**Vitis vinifera VIT_14s0006g01660 (Pyridoxal kinase)**

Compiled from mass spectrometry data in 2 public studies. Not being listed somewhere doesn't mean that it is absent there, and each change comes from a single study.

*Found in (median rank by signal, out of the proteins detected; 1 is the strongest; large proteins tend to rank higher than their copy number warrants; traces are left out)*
- leaf	no. 1800 of 2900 (1 study)
- leaf (Vitis vinifera with Grapevine red blotch virus)	no. 1900 of 3000 (1 study)
- leaf petiole	no. 2600 of 3900 (1 study)

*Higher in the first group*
- veraison vs pre-veraison, in berry mesocarp of Niagara Rosada grapevine: 1.8x (n=3)
- post-veraison vs pre-veraison, in berry mesocarp of Niagara Rosada grapevine: 2.7x (n=3)
- post-veraison vs veraison, in berry mesocarp of Niagara Rosada grapevine: 1.5x (n=3)